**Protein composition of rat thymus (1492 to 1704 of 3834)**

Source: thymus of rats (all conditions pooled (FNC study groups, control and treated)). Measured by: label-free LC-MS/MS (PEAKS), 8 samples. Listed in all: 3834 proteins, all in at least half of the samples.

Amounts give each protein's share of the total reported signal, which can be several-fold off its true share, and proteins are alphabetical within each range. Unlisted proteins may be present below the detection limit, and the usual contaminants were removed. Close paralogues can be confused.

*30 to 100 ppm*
gene name	accession	protein name
A0A0G2JT86	A0A0G2JT86	Uncharacterized protein
Aamp	B0K024	Aamp protein
Abcf2	A2VD14	ATP-binding cassette subfamily F member 2
Acbd3	G3V6E4	Golgi resident protein GCP60
Acta2	P62738	Actin, aortic smooth muscle
Actr1a	P85515	Alpha-centractin
Agfg1	F1M9N7	Arf-GAP domain and FG repeat-containing protein 1
Aifm1	Q9JM53	Apoptosis-inducing factor 1, mitochondrial
Alcam	O35112	CD166 antigen
Anpep	G3V7W7	Aminopeptidase
Anxa7	Q6IRJ7	Annexin
Ap1g1	B2RYN6	AP-1 complex subunit gamma
Ap2s1	P62744	AP-2 complex subunit sigma
Ap3d1	B5DFK6	AP-3 complex subunit delta
Apoh	Q5I0M1	Apolipoprotein H
Arf5	P84083	ADP-ribosylation factor 5
Arhgef2	A0A1B0GWY5	Guanine nucleotide exchange factor H1
Arl6ip1	Q7TMZ5	ADP-ribosylation factor-like 6 interacting protein 1
Asah1	Q6P7S1	Acid ceramidase
Atp6v1e1	Q6PCU2	V-type proton ATPase subunit E 1
Bach1	D4ACD2	BTB and CNC homology 1 (Predicted) isoform CRA_b
Blvra	Q6AZ33	Biliverdin reductase A
Brox	Q4V8K5	BRO1 domain-containing protein BROX
Btf3l4	D4A3I4	Transcription factor BTF3
Cab39	A0A0G2JZH0	Calcium-binding protein 39
Carm1	Q4AE70	Histone-arginine methyltransferase CARM1
Ccdc58	D4A305	Coiled-coil domain-containing protein 58
Cd27	Q501W2	CD27 molecule
Cd4	P05540	T-cell surface glycoprotein CD4
Cd44	D3ZGF1	CD44 antigen
Cdc16	Q4V884	CDC16 cell division cycle 16 homolog (S. cerevisiae)
Cdc23	F1LRQ6	CDC23 (Cell division cycle 23 yeast homolog) isoform CRA_b
Cdk6	F1MA87	Cyclin-dependent kinase 6
Cops8	Q6P4Z9	COP9 signalosome complex subunit 8
Cox17	Q76MV3	Cytochrome C oxidase assembly protein COX17
Cox5b	P12075	Cytochrome c oxidase subunit 5B, mitochondrial
Cpsf2	D3Z9E6	Cleavage and polyadenylation specificity factor subunit 2
Crkl	Q5U2U2	Crk-like protein
crp	H6X2V9	Pentaxin
Csnk1a1	D3ZRE3	Casein kinase I isoform alpha
Ctnnd1	D3ZZZ9	Catenin (Cadherin associated protein) delta 1 (Predicted) isoform CRA_a
Ctr9	G3V897	CTR9 homolog Paf1/RNA polymerase II complex component
Cul5	A0A0H2UHG3	Cullin-5
Cyb5b	P04166	Cytochrome b5 type B
Dcps	Q5EBD4	DCS-1
Dcxr	A0A0G2JT25	L-xylulose reductase
Ddt	P80254	D-dopachrome decarboxylase
Ddx23	B5DFJ3	RNA helicase
Dnajc13	D3ZN27	DnaJ heat shock protein family (Hsp40) member C13
Dnajc9	A8QIC3	DnaJ (Hsp40) homolog subfamily C member 9 (Predicted)
Dpf2	G3V8U3	D4 zinc and double PHD fingers family 2 (Predicted)
Drg2	A0A0G2KAI8	Developmentally-regulated GTP-binding protein 2
Ecpas	F1M446	Ecm29 proteasome adaptor and scaffold
Edf1	B0BNJ5	Endothelial differentiation-related factor 1
Ehd2	Q4V8H8	EH domain-containing protein 2
Eif2b5	Q64350	Translation initiation factor eIF2B subunit epsilon
Eif4b	Q5RKG9	Eukaryotic translation initiation factor 4B
Eml4	A0A0G2K2Z0	EMAP-like 4
Ep400	A0A0G2JU09	E1A-binding protein p400
Epb41	D4A6Q4	Protein 4.1
Ethe1	B0BNJ4	ETHE1 persulfide dioxygenase
Fam98a	Q5FWT1	Protein FAM98A
Fbxo6	Q923V4	F-box only protein 6
Fkbp15	D4AE06	Peptidylprolyl isomerase
Gar1	Q6AYA1	H/ACA ribonucleoprotein complex subunit 1
Gba	B2RYC9	Glucosylceramidase
Gbp2	Q63663	Guanylate-binding protein 2
Get3	Q4G022	Asna1 protein
Gimap8	Q4KLG2	GTPase IMAP family member 8
GLTP	B0BNM9	Glycolipid transfer protein
Gmds	Q3MHS7	GDP-D-mannose dehydratase
Gna13	Q6Q7Y5	Guanine nucleotide-binding protein subunit alpha-13
Gnas	B0BMW4	GNAS complex locus
Gpx4	A0A0G2K398	Glutathione peroxidase
Grpel1	P97576	GrpE protein homolog 1, mitochondrial
Gsta3	P04904	Glutathione S-transferase alpha-3
Gstk1	P24473	Glutathione S-transferase kappa 1
Hagh	F1LQI1	Hydroxyacyl glutathione hydrolase
Hars	Q4QQV4	Histidine--tRNA ligase cytoplasmic
Hdlbp	Q3KRF2	High density lipoprotein binding protein (Vigilin)
Herc4	Q5PQN1	Probable E3 ubiquitin-protein ligase HERC4
Hgs	A0A140TAH1	Hepatocyte growth factor-regulated tyrosine kinase substrate
Hist2h2ab	D3ZWE0	Histone H2A
Hsdl2	Q4V8F9	Hydroxysteroid dehydrogenase-like protein 2
Hspa12a	D3ZC55	Heat shock 70kDa protein 12A (Predicted) isoform CRA_a
Hspa14	Q6AYB4	Heat shock 70 kDa protein 14
Iars2	A0A0G2K261	Isoleucyl-tRNA synthetase
Ifi47	F1MAC0	Interferon gamma-inducible protein 47
Igfbp7	Q5RJM3	Insulin-like growth factor binding protein 7
Ints3	D3ZUT9	Integrator complex subunit 3
Ipo9	D4A857	Importin 9
Jpt2	A0A059NZV6	HN1-like protein
Kif15	A0A0G2K0M1	Kinesin family member 15 isoform CRA_a
Lamp2	P17046	Lysosome-associated membrane glycoprotein 2
Lamtor1	Q6P791	Ragulator complex protein LAMTOR1
Lcp2	Q920L0	Lymphocyte cytosolic protein 2
Leo1	Q641X2	RNA polymerase-associated protein LEO1
Lrrfip1	Q66HF9	Leucine-rich repeat flightless-interacting protein 1
Lsm6	D3ZG07	RCG51654 isoform CRA_a
Lsm8	B2RZB6	U6 snRNA-associated Sm-like protein LSm8
Lxn	Q64361	Latexin
M6pr	Q6AY20	Cation-dependent mannose-6-phosphate receptor
Mad1l1	D3ZIV3	Mitotic arrest deficient 1-like 1
Manba	Q4FZV0	Beta-mannosidase
Mdp1	D4A4U3	Magnesium-dependent phosphatase 1
Mfap1a	D4ACM9	Microfibrillar-associated protein 1A
Morf4l1	Q6AYU1	Mortality factor 4-like protein 1
Mpst	P97532	3-mercaptopyruvate sulfurtransferase
Mri1	Q5HZE4	Methylthioribose-1-phosphate isomerase
Msi2	F1LWE6	Musashi RNA-binding protein 2
Mtch2	A0A0G2K7P7	Mitochondrial carrier 2
Mycbp	D4A7F2	Myc-binding protein
Nae1	A1L122	NEDD8-activating enzyme E1 regulatory subunit
Nars	F1LPV0	Asparagine--tRNA ligase
Ndufa8	A0A0G2JVL6	NADH dehydrogenase [ubiquinone] 1 alpha subcomplex subunit 8
Ndufa9	Q5BK63	NADH dehydrogenase [ubiquinone] 1 alpha subcomplex subunit 9, mitochondrial
Necap2	Q6P756	Adaptin ear-binding coat-associated protein 2
Nek9	A0A0G2K8N9	NIMA-related kinase 9
Nhlrc2	D3ZLM5	NHL repeat containing 2 (Predicted)
Niban1	Q9ESN0	Protein Niban 1
Nipsnap3b	Q5M949	Nipsnap homolog 3A (C. elegans)
Nt5c	D3ZWR1	5' 3'-nucleotidase cytosolic
Nt5dc1	B1WC66	5'-nucleotidase domain containing 1 (Predicted) isoform CRA_a
Ntan1	Q5BK79	N-terminal asparagine amidase
Nucb2	G3V8R1	Nucleobindin 2 isoform CRA_b
Nudcd2	Q5M823	NudC domain-containing protein 2
Nup133	D3Z8B2	Nucleoporin 133
Nup37	G3V6M8	Nucleoporin 37
Osbpl11	B5DF74	Oxysterol-binding protein
Pacsin2	Q6IRI3	Protein kinase C and casein kinase substrate in neurons 2
Pafah1b3	O35263	Platelet-activating factor acetylhydrolase IB subunit alpha1
Parp14	F1LZ05	Poly [ADP-ribose] polymerase
Pdcd5	D4ADF5	Programmed cell death 5
Pdcl3	Q4KLJ8	Phosducin-like protein 3
Pdpk1	O55173	3-phosphoinositide-dependent protein kinase 1
Pfn2	Q9EPC6	Profilin-2
Pgm2l1	D3Z955	Phosphoglucomutase 2-like 1
Pik3r1	F1LNG5	Phosphatidylinositol 3-kinase 85 kDa regulatory subunit alpha
Plbd1	Q5U2V4	Phospholipase B-like 1
Plpbp	D3ZCA0	Pyridoxal phosphate homeostasis protein
Pml	F1M589	PML nuclear body scaffold
Pmpcb	Q03346	Mitochondrial-processing peptidase subunit beta
Poldip3	A0A0G2JXM5	DNA polymerase delta-interacting protein 3
Ppie	B0BMU0	Peptidyl-prolyl cis-trans isomerase E
Ppil2	Q5RKH8	RING-type E3 ubiquitin transferase
Ppp1r12a	D3ZR53	Protein phosphatase 1 regulatory subunit
Ppp2r1b	Q4QQT4	Serine/threonine-protein phosphatase 2A 65 kDa regulatory subunit A beta isoform
Ppp2r5d	F1MAA3	Serine/threonine-protein phosphatase 2A 56 kDa regulatory subunit
Ppp4r2	D4A8H5	Protein phosphatase 4 regulatory subunit 2
Prelp	Q9EQP5	Prolargin
Prim1	O89045	DNA primase
Prkaca	A1L1M0	cAMP-dependent protein kinase
Prkd2	Q5XIS9	Serine/threonine-protein kinase D2
Prpf3	A0A0G2JTI7	Pre-mRNA-splicing factor 3
Prpf38b	Q6AXY7	Pre-mRNA-splicing factor 38B
Psd4	D3ZPP3	Pleckstrin and Sec7 domain-containing 4
Psmb7	A0A0G2JUN8	Proteasome subunit beta
Ptpn7	P49445	Tyrosine-protein phosphatase non-receptor type 7
Ptrh2	Q5XI86	Aminoacyl-tRNA hydrolase
Purb	A0A0G2JUX5	Transcriptional activator protein Pur-beta
Pygm	G3V8V3	Alpha-1 4 glucan phosphorylase
Qrich1	A0A0G2JX16	Glutamine-rich 1
Rab21	Q6AXT5	Ras-related protein Rab-21
Ranbp3	M0R5Q3	RAN-binding protein 3
Rbm10	P70501	RNA-binding protein 10
Rbm15	M0R3Z8	RCG28930 isoform CRA_b
Rbm17	Q6AY02	Splicing factor 45
Rbm25l1	D3Z8R4	RNA-binding motif protein 25-like 1
Rbpj	M0R7Q3	Recombination signal-binding protein for immunoglobulin kappa J region
Recql	Q6AYJ1	ATP-dependent DNA helicase Q1
Rfc5	B5DF29	Replication factor C (Activator 1) 5
RGD1562502	B2RYV5	RGD1562502 protein
Riox2	Q8CFC1	Ribosomal oxygenase 2
Rpe	A0A0G2JW38	Ribulose-phosphate 3-epimerase
Rragc	Q0D2L6	Ras-related GTP-binding protein
Scfd1	Q62991	Sec1 family domain-containing protein 1
Sdf2l1	D4A9Y0	Stromal cell-derived factor 2-like 1
Sec61b	B2RZD1	Protein transport protein Sec61 subunit beta
Serpinc1	Q5M7T5	Antithrombin-III
Sfn	G3V9A3	Stratifin
Slc25a24	B1WC67	Mitochondrial adenyl nucleotide antiporter SLC25A24
Slc4a1	Q5U329	Anion exchange protein
Slfn5	A0A096MK98	Schlafen family member 5
Smarce1	A0A0G2K9C1	SWI/SNF-related matrix-associated actin-dependent regulator of chromatin subfamily E member 1
Smpd2	Q9ET64	Sphingomyelin phosphodiesterase 2
Sp1	Q01714	Transcription factor Sp1
Spr	B2RYK3	Sepiapterin reductase
Srp54	Q6AYB5	Signal recognition particle subunit SRP54
Srp9	D4A511	Signal recognition particle 9 kDa protein
Srpra	Q3KRC3	SRP receptor subunit alpha
Stxbp1	P61765	Syntaxin-binding protein 1
Tdp1	Q4G056	Tyrosyl-DNA phosphodiesterase 1
Tgm2	Q9WVJ6	Protein-glutamine gamma-glutamyltransferase 2
Thoc3	B5DEY5	THO complex 3
Timm13	P62076	Mitochondrial import inner membrane translocase subunit Tim13
Tm9sf2	Q66HG5	Transmembrane 9 superfamily member 2
Tmed2	Q63524	Transmembrane emp24 domain-containing protein 2
Tpd52	F1MAB9	Tumor protein D52
Trim33	D3ZUM5	Tripartite motif-containing 33
Twf1	Q5RJR2	Twinfilin-1
Ube2v2	Q7M767	Ubiquitin-conjugating enzyme E2 variant 2
Ube3a	F1M7B8	Ubiquitin-protein ligase E3A
Unc119b	A0A0G2K351	Similar to Unc-119 protein homolog (Retinal protein 4) (RRG4) (Predicted) isoform CRA_a
Uqcrb	B2RYS2	Cytochrome b-c1 complex subunit 7
Usp15	Q9R085	Ubiquitin carboxyl-terminal hydrolase 15
Usp9x	D3ZC84	Ubiquitinyl hydrolase 1
Vac14	Q80W92	Protein VAC14 homolog
Wasf2	Q5FWU0	Wiskott-Aldrich syndrome protein family member
Wdfy4	D4A748	WDFY family member 4
Wdr33	F1LT09	WD repeat domain 33
Xab2	Q99PK0	Pre-mRNA-splicing factor SYF1
Zc3h4	D3ZVW3	Zinc finger CCCH-type-containing 4
Zranb2	O35986	Zinc finger Ran-binding domain-containing protein 2